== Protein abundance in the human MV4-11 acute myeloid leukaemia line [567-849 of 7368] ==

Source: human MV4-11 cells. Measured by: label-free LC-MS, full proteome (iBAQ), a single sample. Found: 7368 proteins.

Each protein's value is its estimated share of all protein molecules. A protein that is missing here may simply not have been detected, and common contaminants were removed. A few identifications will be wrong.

COPA (Coatomer subunit alpha): 0.035%; MAT2A (S-adenosylmethionine synthase isoform type-2): 0.035%; HINT2 (Adenosine 5'-monophosphoramidase HINT2): 0.035%; CD81 (CD81 antigen): 0.035%; RARS1 (Arginine--tRNA ligase, cytoplasmic): 0.035%; PAFAH1B2 (Platelet-activating factor acetylhydrolase IB subunit alpha2): 0.035%; STX4 (Syntaxin-4): 0.034%; TMX1 (Thioredoxin-related transmembrane protein 1): 0.034%; ATAD3A (ATPase family AAA domain-containing protein 3A): 0.034%; CBR1 (Carbonyl reductase [NADPH] 1): 0.034%; DAZAP1 (DAZ-associated protein 1): 0.034%; MTDH (Protein LYRIC): 0.034%; TPD52L2 (Tumor protein D54): 0.034%; MAN2B1 (Lysosomal alpha-mannosidase): 0.034%; HSD17B10 (3-hydroxyacyl-CoA dehydrogenase type-2): 0.034%; MATR3 (Matrin-3): 0.034%; PSMB7 (Proteasome subunit beta type-7): 0.034%; SFXN1 (Sideroflexin-1): 0.034%.
SEC22B (Vesicle-trafficking protein SEC22b): 0.034%; PYGL (Glycogen phosphorylase, liver form): 0.034%; ATP5PD (ATP synthase peripheral stalk subunit d, mitochondrial): 0.034%; EIF2B1 (Translation initiation factor eIF2B subunit alpha): 0.034%; SNRPF (Small nuclear ribonucleoprotein F): 0.034%; PIN1 (Peptidyl-prolyl cis-trans isomerase NIMA-interacting 1): 0.034%; ADA (Adenosine deaminase): 0.034%; TXNDC5 (Thioredoxin domain-containing protein 5): 0.034%; RPL36A (Large ribosomal subunit protein eL42): 0.034%; MARS1 (Methionine--tRNA ligase, cytoplasmic): 0.033%; HNRNPUL1 (Heterogeneous nuclear ribonucleoprotein U-like protein 1): 0.033%; ASNS (Asparagine synthetase [glutamine-hydrolyzing]): 0.033%; PDCD6 (Programmed cell death protein 6): 0.033%; PRTN3 (Myeloblastin): 0.033%; SF1 (Splicing factor 1): 0.033%; PSMD4 (26S proteasome non-ATPase regulatory subunit 4): 0.033%; G6PD (Glucose-6-phosphate 1-dehydrogenase): 0.033%; PRMT1 (Protein arginine N-methyltransferase 1): 0.033%.
PSMD11 (26S proteasome non-ATPase regulatory subunit 11): 0.033%; VAT1 (Synaptic vesicle membrane protein VAT-1 homolog): 0.033%; DPY30 (Protein dpy-30 homolog): 0.033%; SUCLG1 (Succinate--CoA ligase [ADP/GDP-forming] subunit alpha, mitochondrial): 0.033%; CHTOP (Chromatin target of PRMT1 protein): 0.033%; PFDN5 (Prefoldin subunit 5): 0.033%; VAPB (Vesicle-associated membrane protein-associated protein B/C): 0.033%; LASP1 (LIM and SH3 domain protein 1): 0.032%; RNPEP (Aminopeptidase B): 0.032%; MRPL11 (Large ribosomal subunit protein uL11m): 0.032%; ACADVL (Very long-chain specific acyl-CoA dehydrogenase, mitochondrial): 0.032%; PRPS2 (Ribose-phosphate pyrophosphokinase 2): 0.032%; SPN (Leukosialin): 0.032%; GATD3 (Glutamine amidotransferase-like class 1 domain-containing protein 3, mitochondrial): 0.032%; PSMC1 (26S proteasome regulatory subunit 4): 0.032%; TFRC (Transferrin receptor protein 1): 0.032%; PSMB3 (Proteasome subunit beta type-3): 0.032%; BOLA2 (BolA-like protein 2): 0.032%.
ADH5 (Alcohol dehydrogenase class-3): 0.032%; RPS27L (Ribosomal protein eS27-like): 0.032%; HSPA6 (Heat shock 70 kDa protein 6): 0.032%; CDC37 (Hsp90 co-chaperone Cdc37): 0.032%; IMPA1 (Inositol monophosphatase 1): 0.032%; SNX2 (Sorting nexin-2): 0.032%; COMT (Catechol O-methyltransferase): 0.032%; NANS (N-acetylneuraminate-9-phosphate synthase): 0.032%; COPB2 (Coatomer subunit beta'): 0.032%; CAPRIN1 (Caprin-1): 0.032%; EIF3H (Eukaryotic translation initiation factor 3 subunit H): 0.032%; ABCE1 (ATP-binding cassette sub-family E member 1): 0.032%; SF3A1 (Splicing factor 3A subunit 1): 0.032%; GNB2 (Guanine nucleotide-binding protein G(I)/G(S)/G(T) subunit beta-2): 0.031%; SEPTIN11 (Septin-11): 0.031%; NAP1L4 (Nucleosome assembly protein 1-like 4): 0.031%; PCMT1 (Protein-L-isoaspartate(D-aspartate) O-methyltransferase): 0.031%; TBCB (Tubulin-folding cofactor B): 0.031%.
UGP2 (UTP--glucose-1-phosphate uridylyltransferase): 0.031%; RALY (RNA-binding protein Raly): 0.031%; HDAC1 (Histone deacetylase 1): 0.031%; STT3A (Dolichyl-diphosphooligosaccharide--protein glycosyltransferase subunit STT3A): 0.031%; EIF4A3 (Eukaryotic initiation factor 4A-III): 0.031%; SCP2 (Sterol carrier protein 2): 0.031%; DIABLO (Diablo IAP-binding mitochondrial protein): 0.031%; NUDCD2 (NudC domain-containing protein 2): 0.03%; MACROH2A1 (Core histone macro-H2A.1): 0.03%; SSR1 (Translocon-associated protein subunit alpha): 0.03%; UBA2 (SUMO-activating enzyme subunit 2): 0.03%; SYNCRIP (Heterogeneous nuclear ribonucleoprotein Q): 0.03%; ACP1 (Low molecular weight phosphotyrosine protein phosphatase): 0.03%; USP14 (Ubiquitin carboxyl-terminal hydrolase 14): 0.03%; PDHA1 (Pyruvate dehydrogenase E1 component subunit alpha, somatic form, mitochondrial): 0.03%; ATP6V1B2 (V-type proton ATPase subunit B, brain isoform): 0.03%; DERL1 (Derlin-1): 0.03%; CPNE1 (Copine-1): 0.03%.
PTBP3 (Polypyrimidine tract-binding protein 3): 0.03%; CYC1 (Cytochrome c1, heme protein, mitochondrial): 0.03%; SLC1A5 (Neutral amino acid transporter B(0)): 0.03%; SSR4 (Translocon-associated protein subunit delta): 0.029%; RPN2 (Dolichyl-diphosphooligosaccharide--protein glycosyltransferase subunit 2): 0.029%; SF3B3 (Splicing factor 3B subunit 3): 0.029%; AIMP1 (Aminoacyl tRNA synthase complex-interacting multifunctional protein 1): 0.029%; IDH3A (Isocitrate dehydrogenase [NAD] subunit alpha, mitochondrial): 0.029%; SDHB (Succinate dehydrogenase [ubiquinone] iron-sulfur subunit, mitochondrial): 0.029%; GPX4 (Phospholipid hydroperoxide glutathione peroxidase GPX4): 0.029%; GALK1 (Galactokinase): 0.029%; GGH (Gamma-glutamyl hydrolase): 0.029%; PSMD13 (26S proteasome non-ATPase regulatory subunit 13): 0.029%; H2AC6/H2AC25/H2AC4 (Histone H2A type 1-C): 0.029%; OSTC (Oligosaccharyltransferase complex subunit OSTC): 0.029%; MRPL14 (Large ribosomal subunit protein uL14m): 0.029%; COPS8 (COP9 signalosome complex subunit 8): 0.029%; PSME3 (Proteasome activator complex subunit 3): 0.029%.
EFHD2 (EF-hand domain-containing protein D2): 0.029%; EIF3B (Eukaryotic translation initiation factor 3 subunit B): 0.029%; UBE2V1 (Ubiquitin conjugating enzyme E2 V1): 0.029%; DDX21 (Nucleolar RNA helicase 2): 0.029%; UPF1 (Regulator of nonsense transcripts 1): 0.029%; CAND1 (Cullin-associated NEDD8-dissociated protein 1): 0.028%; DEK (Protein DEK): 0.028%; ANXA5 (Annexin A5): 0.028%; EXOSC6 (Exosome complex component MTR3): 0.028%; DNAJB1 (DnaJ homolog subfamily B member 1): 0.028%; GLO1 (Lactoylglutathione lyase): 0.028%; CANX (Calnexin): 0.028%; RPS28 (Small ribosomal subunit protein eS28): 0.028%; NIT2 (Omega-amidase NIT2): 0.028%; H2BC21/H2BC11 (Histone H2B type 2-E): 0.028%; ACSL1 (Long-chain-fatty-acid--CoA ligase 1): 0.028%; BANF1 (Barrier-to-autointegration factor): 0.028%; DPP3 (Dipeptidyl peptidase 3): 0.028%.
ECHS1 (Enoyl-CoA hydratase, mitochondrial): 0.028%; MCTS1 (Malignant T-cell-amplified sequence 1): 0.028%; COPS4 (COP9 signalosome complex subunit 4): 0.028%; PFKP (ATP-dependent 6-phosphofructokinase, platelet type): 0.028%; AP2A1 (AP-2 complex subunit alpha-1): 0.028%; RBBP7 (Histone-binding protein RBBP7): 0.027%; FKBP3 (Peptidyl-prolyl cis-trans isomerase FKBP3): 0.027%; MCM5 (DNA replication licensing factor MCM5): 0.027%; AZU1 (Azurocidin): 0.027%; SLC25A6 (ADP/ATP translocase 3): 0.027%; RAB39A (Ras-related protein Rab-39A): 0.027%; MCM3 (DNA replication licensing factor MCM3): 0.027%; CSE1L (Exportin-2): 0.027%; TMEM33 (Transmembrane protein 33): 0.027%; PYCR1 (Pyrroline-5-carboxylate reductase 1, mitochondrial): 0.027%; CAPN1 (Calpain-1 catalytic subunit): 0.027%; COX6B1 (Cytochrome c oxidase subunit 6B1): 0.027%; MANF (Mesencephalic astrocyte-derived neurotrophic factor): 0.027%.
PSPH (Phosphoserine phosphatase): 0.027%; RPA1 (Replication protein A 70 kDa DNA-binding subunit): 0.027%; RNASEH2C (Ribonuclease H2 subunit C): 0.027%; RPS4Y1 (Small ribosomal subunit protein eS4, Y isoform 1): 0.027%; KARS1 (Lysine--tRNA ligase): 0.027%; ATOX1 (Copper transport protein ATOX1): 0.027%; BZW2 (eIF5-mimic protein 1): 0.027%; DDB1 (DNA damage-binding protein 1): 0.026%; TMEM63A (Mechanosensitive cation channel TMEM63A): 0.026%; SRP72 (Signal recognition particle subunit SRP72): 0.026%; PSMD3 (26S proteasome non-ATPase regulatory subunit 3): 0.026%; GTF2I (General transcription factor II-I): 0.026%; PYM1 (Partner of Y14 and mago): 0.026%; TYMP (Thymidine phosphorylase): 0.026%; NUP50 (Nuclear pore complex protein Nup50): 0.026%; AP2B1 (AP-2 complex subunit beta): 0.026%; PDHB (Pyruvate dehydrogenase E1 component subunit beta, mitochondrial): 0.026%; COLGALT1 (Procollagen galactosyltransferase 1): 0.026%.
ERP44 (Endoplasmic reticulum resident protein 44): 0.026%; PHPT1 (14 kDa phosphohistidine phosphatase): 0.026%; LMAN1 (Protein ERGIC-53): 0.026%; ARCN1 (Coatomer subunit delta): 0.026%; VMA21 (Vacuolar ATPase assembly integral membrane protein VMA21): 0.025%; CDC42 (Cell division control protein 42 homolog): 0.025%; RTCB (RNA-splicing ligase RtcB homolog): 0.025%; OLA1 (Obg-like ATPase 1): 0.025%; NDUFA7 (NADH dehydrogenase [ubiquinone] 1 alpha subcomplex subunit 7): 0.025%; AKR1A1 (Aldo-keto reductase family 1 member A1): 0.025%; HPRT1 (Hypoxanthine-guanine phosphoribosyltransferase): 0.025%; EIF4H (Eukaryotic translation initiation factor 4H): 0.025%; ALDH9A1 (4-trimethylaminobutyraldehyde dehydrogenase): 0.025%; SFXN3 (Sideroflexin-3): 0.025%; EIF3D (Eukaryotic translation initiation factor 3 subunit D): 0.025%; GMPS (GMP synthase [glutamine-hydrolyzing]): 0.025%; PSMC4 (26S proteasome regulatory subunit 6B): 0.025%; CHCHD3 (MICOS complex subunit MIC19): 0.025%.
RAB6A (Ras-related protein Rab-6A): 0.025%; FERMT3 (Fermitin family homolog 3): 0.025%; HDHD5 (Haloacid dehalogenase-like hydrolase domain-containing 5): 0.025%; LGALS9 (Galectin-9): 0.025%; MAT2B (Methionine adenosyltransferase 2 subunit beta): 0.025%; NUDT21 (Cleavage and polyadenylation specificity factor subunit 5): 0.025%; PPT1 (Palmitoyl-protein thioesterase 1): 0.025%; NDUFS5 (NADH dehydrogenase [ubiquinone] iron-sulfur protein 5): 0.025%; CNDP2 (Cytosolic non-specific dipeptidase): 0.025%; ARL8B (ADP-ribosylation factor-like protein 8B): 0.025%; GSPT1 (Eukaryotic peptide chain release factor GTP-binding subunit ERF3A): 0.025%; G3BP1 (Ras GTPase-activating protein-binding protein 1): 0.025%; NDUFS1 (NADH-ubiquinone oxidoreductase 75 kDa subunit, mitochondrial): 0.025%; CLIC4 (Chloride intracellular channel protein 4): 0.025%; SF3A2 (Splicing factor 3A subunit 2): 0.025%; TP53RK (EKC/KEOPS complex subunit TP53RK): 0.025%; OSGEP (tRNA N6-adenosine threonylcarbamoyltransferase): 0.025%; MCM6 (DNA replication licensing factor MCM6): 0.024%.
MCM4 (DNA replication licensing factor MCM4): 0.024%; AIFM1 (Apoptosis-inducing factor 1, mitochondrial): 0.024%; TOLLIP (Toll-interacting protein): 0.024%; CCAR2 (Cell cycle and apoptosis regulator protein 2): 0.024%; FARSB (Phenylalanine--tRNA ligase beta subunit): 0.024%; HEBP2 (Heme-binding protein 2): 0.024%; EIF3J (Eukaryotic translation initiation factor 3 subunit J): 0.024%; NHERF1 (Na(+)/H(+) exchange regulatory cofactor NHE-RF1): 0.024%; PSMD2 (26S proteasome non-ATPase regulatory subunit 2): 0.024%; PSMA2 (Proteasome subunit alpha type-2): 0.024%; MTAP (S-methyl-5'-thioadenosine phosphorylase): 0.024%; RSL1D1 (Ribosomal L1 domain-containing protein 1): 0.024%; SF3B1 (Splicing factor 3B subunit 1): 0.024%; APEH (Acylamino-acid-releasing enzyme): 0.024%; DDX6 (Probable ATP-dependent RNA helicase DDX6): 0.024%; SRSF11 (Serine/arginine-rich splicing factor 11): 0.024%; RBM8A (RNA-binding protein 8A): 0.024%; CYB5B (Cytochrome b5 type B): 0.024%.
MRPL15 (Large ribosomal subunit protein uL15m): 0.024%; TIAL1 (Nucleolysin TIAR): 0.024%; ME2 (NAD-dependent malic enzyme, mitochondrial): 0.024%; SLC25A1 (Tricarboxylate transport protein, mitochondrial): 0.023%; LSM8 (U6 snRNA-associated Sm-like protein LSm8): 0.023%; SLC44A1 (Choline transporter-like protein 1): 0.023%; ADSL (Adenylosuccinate lyase): 0.023%; PGRMC2 (Membrane-associated progesterone receptor component 2): 0.023%; TECR (Very-long-chain enoyl-CoA reductase): 0.023%; COPZ1 (Coatomer subunit zeta-1): 0.023%; SYPL1 (Synaptophysin-like protein 1): 0.023%; DNAJA2 (DnaJ homolog subfamily A member 2): 0.023%; QARS1 (Glutamine--tRNA ligase): 0.023%; DDX1 (ATP-dependent RNA helicase DDX1): 0.023%; LSM7 (U6 snRNA-associated Sm-like protein LSm7): 0.023%; MTPN (Myotrophin): 0.023%; U2AF2 (Splicing factor U2AF 65 kDa subunit): 0.023%; FEN1 (Flap endonuclease 1): 0.023%.
NDUFB9 (NADH dehydrogenase [ubiquinone] 1 beta subcomplex subunit 9): 0.023%; GLRX3 (Glutaredoxin-3): 0.023%; TOMM70 (Mitochondrial import receptor subunit TOM70): 0.023%; ATP5MF (ATP synthase F(0) complex subunit f, mitochondrial): 0.023%; TSN (Translin): 0.023%; CDK1 (Cyclin-dependent kinase 1): 0.023%; RBM39 (RNA-binding protein 39): 0.023%; DTYMK (Thymidylate kinase): 0.023%; AHSA1 (Activator of 90 kDa heat shock protein ATPase homolog 1): 0.023%; ALDH16A1 (Aldehyde dehydrogenase family 16 member A1): 0.022%; SCAMP3 (Secretory carrier-associated membrane protein 3): 0.022%; TPP2 (Tripeptidyl-peptidase 2): 0.022%; PSMD12 (26S proteasome non-ATPase regulatory subunit 12): 0.022%; SIGMAR1 (Sigma non-opioid intracellular receptor 1): 0.022%; EIF5B (Eukaryotic translation initiation factor 5B): 0.022%; DNAJA1 (DnaJ homolog subfamily A member 1): 0.022%; YTHDF3 (YTH domain-containing family protein 3): 0.022%; NDUFB3 (NADH dehydrogenase [ubiquinone] 1 beta subcomplex subunit 3): 0.022%.
HNRNPA3 (Heterogeneous nuclear ribonucleoprotein A3): 0.022%; PHF5A (PHD finger-like domain-containing protein 5A): 0.022%; HSPH1 (Heat shock protein 105 kDa): 0.022%; AFG3L2 (Mitochondrial inner membrane m-AAA protease component AFG3L2): 0.022%; MMGT1 (ER membrane protein complex subunit 5): 0.022%; UQCRFS1/UQCRFS1P1 (Cytochrome b-c1 complex subunit Rieske, mitochondrial): 0.022%; JPT1 (Jupiter microtubule associated homolog 1): 0.022%; UBL5 (Ubiquitin-like protein 5): 0.022%; MT-CO2 (Cytochrome c oxidase subunit 2): 0.022%; ATP6V1E1 (V-type proton ATPase subunit E 1): 0.022%; NAPRT (Nicotinate phosphoribosyltransferase): 0.022%; TOR1AIP1 (Torsin-1A-interacting protein 1): 0.022%; SLC31A1 (High affinity copper uptake protein 1): 0.022%; ANXA7 (Annexin A7): 0.022%; EFTUD2 (116 kDa U5 small nuclear ribonucleoprotein component): 0.022%; CTBP1 (C-terminal-binding protein 1): 0.022%; ISOC2 (Isochorismatase domain-containing protein 2): 0.022%; ESD (S-formylglutathione hydrolase): 0.022%.
PUF60 (Poly(U)-binding-splicing factor PUF60): 0.022%; NAPA (Alpha-soluble NSF attachment protein): 0.022%; NMT1 (Glycylpeptide N-tetradecanoyltransferase 1): 0.021%; CRIP1 (Cysteine-rich protein 1): 0.021%; NUP210 (Nuclear pore membrane glycoprotein 210): 0.021%; NAE1 (NEDD8-activating enzyme E1 regulatory subunit): 0.021%; HVCN1 (Voltage-gated hydrogen channel 1): 0.021%; FLNB (Filamin-B): 0.021%; CDV3 (Protein CDV3 homolog): 0.021%; NAA10 (N-alpha-acetyltransferase 10): 0.021%; CTSB (Cathepsin B): 0.021%; IMMT (MICOS complex subunit MIC60): 0.021%; MAP2K2 (Dual specificity mitogen-activated protein kinase kinase 2): 0.021%.